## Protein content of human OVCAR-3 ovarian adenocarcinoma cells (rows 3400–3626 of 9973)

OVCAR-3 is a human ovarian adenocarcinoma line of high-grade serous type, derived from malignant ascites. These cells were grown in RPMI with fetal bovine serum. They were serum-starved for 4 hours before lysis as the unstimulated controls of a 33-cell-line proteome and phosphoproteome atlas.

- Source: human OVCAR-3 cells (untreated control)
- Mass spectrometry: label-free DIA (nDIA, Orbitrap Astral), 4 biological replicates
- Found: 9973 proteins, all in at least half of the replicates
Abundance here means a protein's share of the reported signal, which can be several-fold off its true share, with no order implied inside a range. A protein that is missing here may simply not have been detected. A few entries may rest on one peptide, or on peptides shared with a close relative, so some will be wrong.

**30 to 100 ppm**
- ABCC1
- ABHD12
- ACBD7
- ACSS2
- ADNP
- ADPGK
- AFG2B
- AGPAT3
- AGPAT5
- AIDA
- AKAP1
- ALDH1L2
- ALDH4A1
- ALG8
- ALKBH5
- ANK2
- AP2A2
- APOE
- ARHGAP18
- ARL6IP4
- ASH2L
- ATP6AP2
- BCS1L
- BDH1
- BNIP1
- C6orf132
- C8orf82
- CA8
- CAPN5
- CARM1
- CCDC43
- CCDC93
- CCDC97
- CD109
- CDC16
- CDCA8
- CDK6
- CDK7
- CEBPB
- CEP170
- CHCHD10
- CHD8
- CHM
- CHMP2A
- CLDN3
- CLN6
- COG6
- CPSF4
- CSNK1E
- CTHRC1
- CWC15
- CXorf38
- CYBC1
- DCTN5
- DDX10
- DHX16
- DHX38
- DIDO1
- DNAJC3
- DOCK7
- DPAGT1
- DST
- DUSP12
- EARS2
- ECI2
- ELOVL5
- EMC7
- EPB41L3
- ERBIN
- EXOC5
- EXOC6
- FAM114A2
- FAM177A1
- FBLIM1
- FKBP15
- FOXF2
- FRG1
- GATAD2A
- GATM
- GNE
- GOLGA3
- GOLM1
- GON7
- GPRC5A
- GTF3C1
- HSF1
- HSPA6
- HTRA2
- IGSF8
- IWS1
- KANK2
- KDELR1
- KDELR2
- KIF22
- LAMB2
- LDAH
- LUZP1
- LYRM7
- MAP2K3
- MAP2K6
- MAPK15
- MBD3
- MDP1
- MEAK7
- MED1
- MED12
- MED24
- MEN1
- MFAP1
- MFGE8
- MFN1
- MFSD10
- MIA3
- MNAT1
- MPI
- MPRIP
- MRI1
- MRPS10
- MRPS18B
- MRPS30
- MSH3
- MTR
- MVD
- MVP
- MYD88
- NAA40
- NAT14
- NBAS
- NCKIPSD
- NCOA5
- NDRG2
- NDUFS6
- NF2
- NKIRAS2
- NME2P1
- NOP10
- NOP14
- NRF1
- NUBP1
- NUMB
- OCLN
- ORC4
- P3H2
- PALS1
- PARP4
- PDE4DIP
- PHF8
- PHLDB2
- PIGS
- PLEKHM2
- POGZ
- POLR1A
- PRKACA
- PRMT3
- PRORP
- PRPF38B
- PSMB10
- PSME3IP1
- PTPN12
- RAB11FIP4
- RAB43
- RAB9A
- RANBP17
- RAP1A
- RBM7
- RBPJ
- RFT1
- RIPK1
- RPS6KB1
- RPTOR
- RRP8
- SENP3
- SETD7
- SIN3A
- SLC27A3
- SLC7A2
- SMAD1
- SMAD2
- SMARCD2
- SNRNP27
- SNX17
- SPART
- SPON1
- SRBD1
- SSH3
- STAM
- STAU2
- STOM
- STRN3
- SURF1
- SWAP70
- TBC1D23
- TEAD1
- TFB1M
- TGS1
- THOC7
- TIMM22
- TIMMDC1
- TOE1
- TOM1L1
- TRADD
- TRAPPC4
- TRAPPC5
- TRIAP1
- TRIM21
- TRMT1
- TRRAP
- TTI1
- TTI2
- TTK
- TUBGCP2
- UAP1
- UBL4A
- UBXN7
- UPF3B
- UTP6
- VASP
- VMP1
- VPS13C
- VPS26B
- VTI1B
- WIZ
- WNK1
- ZC3H7A
- ZC3H7B
- ZDHHC13
- ZFP91